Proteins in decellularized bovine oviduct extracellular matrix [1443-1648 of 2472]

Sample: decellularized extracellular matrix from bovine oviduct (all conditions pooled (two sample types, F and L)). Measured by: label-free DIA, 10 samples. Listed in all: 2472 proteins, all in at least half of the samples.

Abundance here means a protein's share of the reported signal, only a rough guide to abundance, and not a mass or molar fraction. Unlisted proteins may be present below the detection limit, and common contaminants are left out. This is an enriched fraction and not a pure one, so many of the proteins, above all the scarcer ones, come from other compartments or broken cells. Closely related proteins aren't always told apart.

| Gene name | Protein | Abundance (ppm) |
| --- | --- | --- |
| TRA2A | Transformer 2 alpha homolog | 26 |
| DYNC1LI1 | Dynein light intermediate chain | 26 |
| HDAC3 | Histone deacetylase 3 | 26 |
| PEF1 | Penta-EF-hand domain containing 1 | 26 |
| PPIL3 | Peptidyl-prolyl cis-trans isomerase | 26 |
| GNAI3 | G protein subunit alpha i3 | 26 |
| PTPN11 | Tyrosine-protein phosphatase non-receptor type | 26 |
| DHRS4 | Dehydrogenase/reductase SDR family member 4 | 26 |
| SERPINA5 | Plasma serine protease inhibitor | 25 |
| EPHX2 | Epoxide hydrolase 2 | 25 |
| AFG3L2 | Mitochondrial inner membrane m-AAA protease component AFG3L2 | 25 |
| EXOSC2 | Exosome complex component RRP4 | 25 |
| TOP2B | DNA topoisomerase 2 | 25 |
| RPL13 | Large ribosomal subunit protein eL13 | 25 |
| MAP-2 | Microtubule-associated protein | 25 |
| WNT6 | Protein Wnt | 25 |
| A0A3Q1LRT4 | Uncharacterized protein | 25 |
| TPD52 | Tumor protein D52 | 25 |
| CTSZ | Cathepsin Z | 25 |
| NKIRAS2 | NFKB inhibitor interacting Ras-like 2 | 25 |
| TTC1 | Tetratricopeptide repeat protein 1 | 25 |
| EIF3E | Eukaryotic translation initiation factor 3 subunit E | 25 |
| S100A13 | Protein S100-A13 | 25 |
| ACBD3 | Acyl-CoA binding domain containing 3 | 25 |
| FUBP3 | FUBP3 protein | 25 |
| SSRP1 | FACT complex subunit SSRP1 | 25 |
| LOC506828 | Pregnancy zone protein | 25 |
| MAD1L1 | MAD1L1 protein | 25 |
| GFPT1 | Glutamine--fructose-6-phosphate transaminase (isomerizing) | 25 |
| COLGALT1 | Procollagen galactosyltransferase 1 | 25 |
| GNA13 | G protein subunit alpha 13 | 25 |
| LOC790886 | Complement factor H | 25 |
| HINT2 | Adenosine 5'-monophosphoramidase HINT2 | 25 |
| AGT | Angiotensinogen | 25 |
| CD81 | CD81 antigen | 25 |
| LOC100125939 | Chromosome 18 C16orf70 homolog | 25 |
| MAP3K7 | Mitogen-activated protein kinase kinase kinase 7 | 25 |
| SAA4 | Serum amyloid A-4 protein | 25 |
| NMI | N-myc-interactor | 25 |
| DCHS1 | Dachsous cadherin-related 1 | 25 |
| RSPH1 | Radial spoke head component 1 | 25 |
| SMU1 | WD40 repeat-containing protein SMU1 | 25 |
| SPAG6 | Sperm associated antigen 6 | 24 |
| TFCP2 | Transcription factor CP2 | 24 |
| CASP6 | Caspase-6 | 24 |
| LRRC47 | LRRC47 protein | 24 |
| EIF5 | Eukaryotic translation initiation factor 5 | 24 |
| VPS4A | Vesicle-fusing ATPase | 24 |
| CPSF2 | Cleavage and polyadenylation specificity factor subunit 2 | 24 |
| TBCEL | Tubulin folding cofactor E like | 24 |
| SRRT | Serrate RNA effector molecule homolog | 24 |
| SNRPA1 | SNRPA1 protein | 24 |
| GMPR2 | GMP reductase 2 | 24 |
| RAVER1 | Ribonucleoprotein, PTB binding 1 | 24 |
| PRAF2 | PRA1 family protein 2 | 24 |
| TMED9 | Transmembrane emp24 domain-containing protein 9 | 24 |
| RAD21 | Double-strand-break repair protein rad21 homolog | 24 |
| EXOSC1 | Exosome component 1 | 24 |
| SF3A1 | Splicing factor 3A subunit 1 | 24 |
| PYGL | Glycogen phosphorylase, liver form | 24 |
| PDCD5 | Programmed cell death protein 5 | 24 |
| SNX18 | Sorting nexin | 24 |
| SESTD1 | SEC14 and spectrin domain containing 1 | 24 |
| FBL | FBL protein | 24 |
| MSH2 | DNA mismatch repair protein Msh2 | 24 |
| IDH3B | Isocitrate dehydrogenase [NAD] subunit beta, mitochondrial | 24 |
| JPT2 | Jupiter microtubule associated homolog 2 | 24 |
| PSMD9 | 26S proteasome non-ATPase regulatory subunit 9 | 24 |
| MAPK14 | Mitogen-activated protein kinase | 24 |
| DNM1L | Dynamin-1-like protein | 24 |
| GMPS | Glutamine amidotransferase | 24 |
| LAMB3 | Laminin subunit beta 3 | 24 |
| POLR2F | DNA-directed RNA polymerases I, II, and III subunit RPABC2 | 24 |
| LIMD1 | LIM domain-containing protein 1 | 23 |
| KPNA6 | Importin subunit alpha-7 | 23 |
| CZIB | CXXC motif containing zinc binding protein | 23 |
| CUTC | Copper homeostasis protein cutC homolog | 23 |
| BLVRA | Biliverdin reductase A | 23 |
| LMAN1 | LMAN1 protein | 23 |
| ITGAV | Integrin alpha-V | 23 |
| PPFIBP1 | PPFIA binding protein 1 | 23 |
| PRXL2B | Prostamide/prostaglandin F synthase | 23 |
| SRP9 | Signal recognition particle 9 kDa protein | 23 |
| HMGB2 | High mobility group protein B2 | 23 |
| APRT | Adenine phosphoribosyltransferase | 23 |
| GLG1 | Golgi apparatus protein 1 | 23 |
| FBXW8 | F-box and WD repeat domain containing 8 | 23 |
| SRRM2 | Serine/arginine repetitive matrix 2 | 23 |
| CNP | 2',3'-cyclic-nucleotide 3'-phosphodiesterase | 23 |
| FNBP1L | Formin-binding protein 1-like | 23 |
| NNT | NAD(P) transhydrogenase, mitochondrial | 23 |
| ZFP36L1 | ZFP36 ring finger protein like 1 | 23 |
| ACAN | Aggrecan core protein | 23 |
| PSAP | Prosaposin | 23 |
| MRC2 | Mannose receptor C type 2 | 23 |
| ATP2B1 | Calcium-transporting ATPase | 23 |
| A0A3Q1LWR2 | Dystrophin | 23 |
| EEA1 | Early endosome antigen 1 | 23 |
| NDUFB8 | NADH dehydrogenase [ubiquinone] 1 beta subcomplex subunit 8, mitochondrial | 23 |
| STK25 | Serine/threonine-protein kinase 25 | 23 |
| TLE3 | TLE family member 3, transcriptional corepressor | 22 |
| MYOF | Myoferlin | 22 |
| SPARCL1 | SPARC like 1 | 22 |
| MESD | LRP chaperone MESD | 22 |
| IQGAP2 | IQ motif containing GTPase activating protein 2 | 22 |
| NACA | Nascent polypeptide-associated complex subunit alpha | 22 |
| CELF2 | CUGBP Elav-like family member 2 | 22 |
| ATP5F1E | ATP synthase F(1) complex subunit epsilon, mitochondrial | 22 |
| QARS1 | Glutamine--tRNA ligase | 22 |
| UGGT1 | UDP-glucose glycoprotein glucosyltransferase 1 | 22 |
| FRY | FRY microtubule binding protein | 22 |
| ACSF3 | Malonate--CoA ligase ACSF3, mitochondrial | 22 |
| CAP2 | Adenylyl cyclase-associated protein | 22 |
| TXLNA | Taxilin alpha | 22 |
| VPS36 | Vacuolar protein-sorting-associated protein 36 | 22 |
| ARMC10 | Armadillo repeat containing 10 | 22 |
| P3H1 | Procollagen-proline 3-dioxygenase | 22 |
| COX7A1 | Cytochrome c oxidase subunit 7A1, mitochondrial | 22 |
| RAB1A | RAB1A, member RAS onco family | 22 |
| FKBP10 | Peptidyl-prolyl cis-trans isomerase FKBP10 | 22 |
| MAGOHB/MAGOH | Protein mago nashi homolog 2 | 22 |
| RAB10 | RAB10 protein | 22 |
| CD109 | CD109 molecule | 22 |
| RAB7A | Ras-related protein Rab-7a | 22 |
| GPHN | Gephyrin | 22 |
| A0A3Q1MG12 | LIM zinc-binding domain-containing protein | 21 |
| LAMC3 | Laminin subunit gamma 3 | 21 |
| KANK1 | KN motif and ankyrin repeat domains 1 | 21 |
| UBA5 | Ubiquitin-like modifier-activating enzyme 5 | 21 |
| UBE2N | Ubiquitin-conjugating enzyme E2 N | 21 |
| POF1B | POF1B actin binding protein | 21 |
| AASDHPPT | 4'-phosphopantetheinyl transferase | 21 |
| IFT27 | Intraflagellar transport protein 27 homolog | 21 |
| ACOT9 | Acyl-coenzyme A thioesterase 9, mitochondrial | 21 |
| CBR1 | Carbonyl reductase [NADPH] 1 | 21 |
| DCTN5 | DCTN5 protein | 21 |
| PGLYRP1 | Peptidoglycan recognition protein 1 | 21 |
| IGF2R | Cation-independent mannose-6-phosphate receptor | 21 |
| STT3A | Dolichyl-diphosphooligosaccharide--protein glycosyltransferase subunit STT3A | 21 |
| DNAJB11 | DnaJ homolog subfamily B member 11 | 21 |
| PRKCB | Protein kinase C beta type | 21 |
| PSMF1 | Proteasome inhibitor PI31 subunit | 21 |
| GLRX3 | Glutaredoxin-3 | 21 |
| TEN1 | TEN1 subunit of CST complex | 21 |
| ABHD14B | Putative protein-lysine deacylase ABHD14B | 21 |
| PABPC4 | Polyadenylate-binding protein | 21 |
| GCN1 | GCN1 activator of EIF2AK4 | 21 |
| TXLNG | Taxilin gamma | 21 |
| DPEP1 | Dipeptidase 1 | 21 |
| CPNE3 | CPNE3 protein | 21 |
| NOP56 | Nucleolar protein 56 | 21 |
| PTPRU | Protein-tyrosine-phosphatase | 21 |
| GCLM | Glutamate--cysteine ligase regulatory subunit | 21 |
| CPSF3 | Cleavage and polyadenylation specificity factor subunit 3 | 21 |
| COMMD6 | COMM domain-containing protein 6 | 21 |
| PGLS | 6-phosphogluconolactonase | 21 |
| CLEC11A | C-type lectin domain containing 11A | 21 |
| PTK2 | Non-specific protein-tyrosine kinase | 21 |
| SUOX | Sulfite oxidase | 21 |
| PPP3CA | Protein phosphatase 3 catalytic subunit alpha | 21 |
| PARVA | Parvin alpha | 20 |
| RPL10A | Large ribosomal subunit protein uL1 | 20 |
| LRRC45 | Leucine rich repeat containing 45 | 20 |
| CBS | Cystathionine beta-synthase | 20 |
| LOXL3 | Lysyl oxidase homolog | 20 |
| PTGR1 | Prostaglandin reductase 1 | 20 |
| RNF31 | RBR-type E3 ubiquitin transferase | 20 |
| ITPRID2 | ITPR interacting domain containing 2 | 20 |
| CSTF2 | Cleavage stimulation factor subunit 2 | 20 |
| HARS1 | Histidine--tRNA ligase, cytoplasmic | 20 |
| NDUFC2 | NADH dehydrogenase [ubiquinone] 1 subunit C2 | 20 |
| CTPS1 | CTP synthase | 20 |
| SULT1C2 | Sulfotransferase | 20 |
| TP53BP1 | Tumor protein p53 binding protein 1 | 20 |
| DNAJB6 | DnaJ homolog subfamily B member 6 | 20 |
| LOC515570 | SpaA domain-containing protein | 20 |
| SNRPD1 | Small nuclear ribonucleoprotein Sm D1 | 20 |
| IGFBP6 | Insulin-like growth factor-binding protein 6 | 20 |
| DDX5 | DEAD box protein 5 | 20 |
| KARS1 | Lysine--tRNA ligase | 20 |
| FAM114A1 | Protein FAM114A2 | 20 |
| PSMD13 | 26S proteasome non-ATPase regulatory subunit 13 | 20 |
| AES | AES protein | 20 |
| CALCOCO1 | Calcium-binding and coiled-coil domain-containing protein 1 | 20 |
| NTPCR | Cancer-related nucleoside-triphosphatase homolog | 20 |
| TBL1X | Transducin beta like 1 X-linked | 20 |
| HSP70 | Heat Shock Protein 70 | 20 |
| Syne-1 | Synaptic nuclear envelope protein | 20 |
| SNRNP200 | Small nuclear ribonucleoprotein U5 subunit 200 | 20 |
| PIP4K2B | Phosphatidylinositol-5-phosphate 4-kinase type 2 beta | 20 |
| HEBP1 | Heme-binding protein 1 | 20 |
| CDC5L | Cell division cycle 5-like protein | 20 |
| PELO | Protein pelota homolog | 20 |
| FGL2 | Fibroleukin | 19 |
| MCCC2 | 3-methylcrotonyl-CoA carboxylase 2 | 19 |
| FLOT2 | Flotillin-2 | 19 |
| FGF2 | Fibroblast growth factor 2 | 19 |
| SHMT2 | Serine hydroxymethyltransferase, mitochondrial | 19 |
| APOA2 | Apolipoprotein A-II | 19 |
| CBX3 | CBX3 protein | 19 |
| UFC1 | Ubiquitin-fold modifier-conjugating enzyme 1 | 19 |
| DNAI2 | Dynein axonemal intermediate chain 2 | 19 |
| TSC22D1 | TSC22 domain family protein 1 | 19 |
| COPS2 | COP9 signalosome complex subunit 2 | 19 |
| RPL13A | Large ribosomal subunit protein uL13 | 19 |
| LDHA | L-lactate dehydrogenase A chain | 19 |